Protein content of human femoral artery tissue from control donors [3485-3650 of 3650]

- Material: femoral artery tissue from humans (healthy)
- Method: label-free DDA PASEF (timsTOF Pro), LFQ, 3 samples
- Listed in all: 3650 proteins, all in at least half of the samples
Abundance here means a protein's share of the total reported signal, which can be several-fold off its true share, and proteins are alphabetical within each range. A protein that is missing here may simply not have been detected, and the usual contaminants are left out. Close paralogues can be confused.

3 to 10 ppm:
Gene,Protein
ACSF2,"Medium-chain acyl-CoA ligase ACSF2, mitochondrial"
ADAMTSL1,ADAMTS-like protein 1
AFAP1L2,Actin filament-associated protein 1-like 2
ALG11,"GDP-Man:Man(3)GlcNAc(2)-PP-Dol alpha-1,2-mannosyltransferase"
ARFGAP3,ADP-ribosylation factor GTPase-activating protein 3
ARHGEF10,Rho guanine nucleotide exchange factor 10
ARHGEF37,Rho guanine nucleotide exchange factor 37
ARIH2,E3 ubiquitin-protein ligase ARIH2
ATP13A1,Endoplasmic reticulum transmembrane helix translocase
BID,BH3-interacting domain death agonist
CAPN7,Calpain-7
CDK18,Cyclin-dependent kinase 18
CIAO3,Cytosolic iron-sulfur assembly component 3
CLIP2,CAP-Gly domain-containing linker protein 2
CLSTN1,Calsyntenin-1
CNOT3,CCR4-NOT transcription complex subunit 3
CNOT7,CCR4-NOT transcription complex subunit 7
CNPY4,Protein canopy homolog 4
COMMD10,COMM domain-containing protein 10
COPG2,Coatomer subunit gamma-2
COQ5,"2-methoxy-6-polyprenyl-1,4-benzoquinol methylase, mitochondrial"
COQ8A,"Atypical kinase COQ8A, mitochondrial"
CPOX,"Oxygen-dependent coproporphyrinogen-III oxidase, mitochondrial"
CRTAP,Cartilage-associated protein
CUX1,Protein CASP
DACT3,Dapper homolog 3
DDX39A,ATP-dependent RNA helicase DDX39A
DHCR7,7-dehydrocholesterol reductase
DHX29,ATP-dependent RNA helicase DHX29
DIS3,Exosome complex exonuclease RRP44
DNAJC10,DnaJ homolog subfamily C member 10
DOCK2,Dedicator of cytokinesis protein 2
DTX3L,E3 ubiquitin-protein ligase DTX3L
EIF2B4,Translation initiation factor eIF2B subunit delta
ELP2,Elongator complex protein 2
EXOSC4,Exosome complex component RRP41
EXOSC8,Exosome complex component RRP43
FAIM,Fas apoptotic inhibitory molecule 1
FAM50A,Protein FAM50A
FGD4,"FYVE, RhoGEF and PH domain-containing protein 4"
FHIP2A,FHF complex subunit HOOK interacting protein 2A
FILIP1,Filamin-A-interacting protein 1
FMNL2,Formin-like protein 2
FUCA2,Plasma alpha-L-fucosidase
GALK2,N-acetylgalactosamine kinase
GEMIN5,Gem-associated protein 5
GLIPR1,Glioma pathogenesis-related protein 1
HDDC2,5'-deoxynucleotidase HDDC2
HECTD1,E3 ubiquitin-protein ligase HECTD1
HEPH,Hephaestin
HMCN2,Hemicentin-2
HTT,Huntingtin
IL6ST,Interleukin-6 receptor subunit beta
INPP1,Inositol polyphosphate 1-phosphatase
INSR,Insulin receptor
IPO8,Importin-8
IRF2BPL,Probable E3 ubiquitin-protein ligase IRF2BPL
ITGB4,Integrin beta-4
KIF1C,Kinesin-like protein KIF1C
L2HGDH,"L-2-hydroxyglutarate dehydrogenase, mitochondrial"
LRCH1,Leucine-rich repeat and calponin homology domain-containing protein 1
MAPKAPK2,MAP kinase-activated protein kinase 2
MIA2/CTAGE9,Melanoma inhibitory activity protein 2
MICAL3,[F-actin]-monooxygenase MICAL3
MICALL1,MICAL-like protein 1
MLST8,Target of rapamycin complex subunit LST8
MLYCD,"Malonyl-CoA decarboxylase, mitochondrial"
MMRN1,Multimerin-1
MMS19,MMS19 nucleotide excision repair protein homolog
MON2,Protein MON2 homolog
MRPS27,Small ribosomal subunit protein mS27
MTM1,Myotubularin
MTMR1,Phosphatidylinositol-3-phosphate phosphatase MTMR1
MXRA8,Matrix remodeling-associated protein 8
MYBBP1A,Myb-binding protein 1A
NELFB,Negative elongation factor B
NFS1,Cysteine desulfurase
NMT2,Glycylpeptide N-tetradecanoyltransferase 2
NR2F2/NR2F1,COUP transcription factor 2
NUP188,Nucleoporin NUP188
NUP85,Nuclear pore complex protein Nup85
OGFR,Opioid growth factor receptor
PAAF1,Proteasomal ATPase-associated factor 1
PACS2,Phosphofurin acidic cluster sorting protein 2
PARP9,Protein mono-ADP-ribosyltransferase PARP9
PEAK1,Inactive tyrosine-protein kinase PEAK1
PEX11B,Peroxisomal membrane protein 11B
PIK3R4,Phosphoinositide 3-kinase regulatory subunit 4
PLCB3,"1-phosphatidylinositol 4,5-bisphosphate phosphodiesterase beta-3"
PLCXD3,PI-PLC X domain-containing protein 3
PLEKHF2,Pleckstrin homology domain-containing family F member 2
PMPCA,Mitochondrial-processing peptidase subunit alpha
POLR1C,DNA-directed RNA polymerases I and III subunit RPAC1
PPFIA1/PPFIA4/PPFIA2,Liprin-alpha-1
PPP1R9B,Neurabin-2
PRPF3,U4/U6 small nuclear ribonucleoprotein Prp3
RABEP2,Rab GTPase-binding effector protein 2
RBCK1,RanBP-type and C3HC4-type zinc finger-containing protein 1
RBM22,Pre-mRNA-splicing factor RBM22
RENBP,N-acylglucosamine 2-epimerase
RETSAT,"All-trans-retinol 13,14-reductase"
RGS10,Regulator of G-protein signaling 10
RMC1,Regulator of MON1-CCZ1 complex
RNF123,E3 ubiquitin-protein ligase RNF123
RNF31,E3 ubiquitin-protein ligase RNF31
SAMD4B,Protein Smaug homolog 2
SAP18,Histone deacetylase complex subunit SAP18
SASH3,SAM and SH3 domain-containing protein 3
SCFD2,Sec1 family domain-containing protein 2
SEC11C,Signal peptidase complex catalytic subunit SEC11C
SHFL,Shiftless antiviral inhibitor of ribosomal frameshifting protein
SIN3A,Paired amphipathic helix protein Sin3a
SIRPB1/SIRPA,Signal-regulatory protein beta-1 isoform 3
SLC35B2,Adenosine 3'-phospho 5'-phosphosulfate transporter 1
SLC39A7,Zinc transporter SLC39A7
SLFN5,Schlafen family member 5
SPRYD7,SPRY domain-containing protein 7
SPTLC1,Serine palmitoyltransferase 1
SRPRA,Signal recognition particle receptor subunit alpha
STK10,Serine/threonine-protein kinase 10
STK3,Serine/threonine-protein kinase 3
THTPA,Thiamine-triphosphatase
TMED1,Transmembrane emp24 domain-containing protein 1
TMEM87A,Transmembrane protein 87A
TMTC3,Protein O-mannosyl-transferase TMTC3
TOR1A,Torsin-1A
TRARG1,Trafficking regulator of GLUT4 1
TSPAN15,Tetraspanin-15
U2SURP,U2 snRNP-associated SURP motif-containing protein
UBE2O,(E3-independent) E2 ubiquitin-conjugating enzyme
UBE2Q1/UBE2Q2,Ubiquitin-conjugating enzyme E2 Q1
UBXN7,UBX domain-containing protein 7
USE1,Vesicle transport protein USE1
USP4,Ubiquitin carboxyl-terminal hydrolase 4
VPS39,Vam6/Vps39-like protein
WDR48,WD repeat-containing protein 48
ZBTB20,Zinc finger and BTB domain-containing protein 20
ZFPL1,Zinc finger protein-like 1
ZFR,Zinc finger RNA-binding protein

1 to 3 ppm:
Gene,Protein
CALHM2,Calcium homeostasis modulator protein 2
CDKN2AIP,CDKN2A-interacting protein
CLPTM1L,Lipid scramblase CLPTM1L
DDR2,Discoidin domain-containing receptor 2
DDX23,Probable ATP-dependent RNA helicase DDX23
FAS,Tumor necrosis factor receptor superfamily member 6
GHDC,GH3 domain-containing protein
GPAA1,GPI-anchor transamidase component GPAA1
HVCN1,Voltage-gated hydrogen channel 1
IGBP1,Immunoglobulin-binding protein 1
IGF1R,Insulin-like growth factor 1 receptor
INPP4B,Inositol polyphosphate 4-phosphatase type II
MFN1,Mitofusin-1
NFKB2,Nuclear factor NF-kappa-B p100 subunit
NPC1,NPC intracellular cholesterol transporter 1
PIK3C2A,Phosphatidylinositol 4-phosphate 3-kinase C2 domain-containing subunit alpha
PSAT1,Phosphoserine aminotransferase
RAVER1,Ribonucleoprotein PTB-binding 1
RBM25,RNA-binding protein 25
RELCH,RAB11-binding protein RELCH
RNF213,E3 ubiquitin-protein ligase RNF213
SGPL1,Sphingosine-1-phosphate lyase 1
SNX7,Sorting nexin-7
TARS3,"Threonine--tRNA ligase 2, cytoplasmic"
TGFBRAP1,Transforming growth factor-beta receptor-associated protein 1
VPS53,Vacuolar protein sorting-associated protein 53 homolog
WDR26,WD repeat-containing protein 26